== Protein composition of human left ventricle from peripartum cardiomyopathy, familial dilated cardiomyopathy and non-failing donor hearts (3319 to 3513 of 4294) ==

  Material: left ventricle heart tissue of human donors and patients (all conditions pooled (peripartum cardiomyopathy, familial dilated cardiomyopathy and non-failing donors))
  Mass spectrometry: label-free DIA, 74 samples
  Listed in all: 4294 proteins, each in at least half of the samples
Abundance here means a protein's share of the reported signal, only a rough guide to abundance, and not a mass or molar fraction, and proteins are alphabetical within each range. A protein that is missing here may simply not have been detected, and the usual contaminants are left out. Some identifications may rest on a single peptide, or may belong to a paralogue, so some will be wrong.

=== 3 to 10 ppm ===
  AARS2
  ABHD5
  ABR
  ABRAXAS2
  ACACB
  ACAD11
  ACBD3
  ACTL6A
  ADA
  AGPAT3
  ALOX5
  ANKRD13A
  APLP2
  ARFIP1
  ARHGAP18
  ARHGEF17
  ARL2BP
  ARMC10
  ATL2
  AVEN
  BAD
  C1orf21
  C2orf88
  CADM1
  CCDC127
  CCDC6
  CD58
  CDC42EP1
  CHORDC1
  CLEC14A
  CLPX
  CNPY4
  COA1
  CYP2J2
  DCTD
  DENND10P1/DENND10
  DLG1
  DNAJB5
  DOHH
  DPYD
  EIF2B4
  ELN
  EPB41L3
  ERMP1
  FASTKD2
  FBXO40
  FITM1
  GATB
  GBF1
  GCN1
  GMPR2
  GMPS
  GUSB
  HECA
  HMCN1
  HOOK2
  HSPBP1
  HTD2
  HTRA1
  IGHV3-35
  IGLV3-27
  IK
  IL16
  ITGA3
  JAM3
  KLC4
  LGALSL
  LIMD1
  LIN7C
  LIPE
  LMOD1
  LRBA
  LRRC14B
  LYN/HCK/SRC
  LYRM9
  MAP1S
  MAP2
  MASP1
  MCFD2
  MIA2
  MIEF1
  MMP12
  MRPL14
  MT2A/MT1G/MT1X
  MTMR6
  MTRF1L
  NAGA
  NCLN
  NFIB/NFIC/NFIX
  NUBP2
  NUDT5
  OSBPL8
  PARL
  PAWR
  PCK2
  PCYOX1L
  PDGFRB
  PDS5B
  PGK2
  PI4K2A
  PLCD1
  PLOD3
  PNPLA2
  POGLUT1
  PON3
  PPP1R3A
  PRKCA
  PSMB9
  PTPRC
  PTX3
  PXDN
  PYM1
  RAB11FIP5
  RAB3GAP2
  RAB8A
  RAE1
  RANBP2
  RANBP3
  RARRES2
  RBMS1
  RBMXL1
  RILPL1
  RPL29
  SART3
  SCO2
  SEMA3C
  SERPINA5
  SH3RF2
  SHBG
  SHROOM3
  SKIC3
  SMIM12
  SNAPIN
  SNRPF
  SSH3
  STAT6
  STX16
  SUMF2
  TASOR2
  TATDN3
  TBC1D13
  TBCE
  TCERG1
  TMEM41B
  TRAFD1
  UACA
  UBE4A
  UBE4B
  UFSP2
  UNC45A
  USP24
  VKORC1
  VPS45
  WASH4P/WASH3P/WASH2P
  WWC3
  YTHDF3/YTHDF2
  ZBTB8OS
  ZPR1
  ZRANB2

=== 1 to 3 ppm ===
  ADAR
  AIF1L
  ANKFY1
  ANPEP
  APOF
  ARHGEF6
  ATP6V1C1
  CCDC90B
  COL21A1
  COMMD4
  DNASE2
  FAM210B
  FRMD3
  GOLGB1
  GTF2A1
  GUCY1A1
  HECTD1
  IFI16
  MPP7
  MRPL35
  MRPL57
  MST1
  MTHFS
  NUP62
  OGT
  PRRC1
  RAB9A
  S100A12
  SLC9A6
  SMARCA2
  TSC22D4
  TSNAX
  TXNIP
  USP28
  WARS2
  WDR44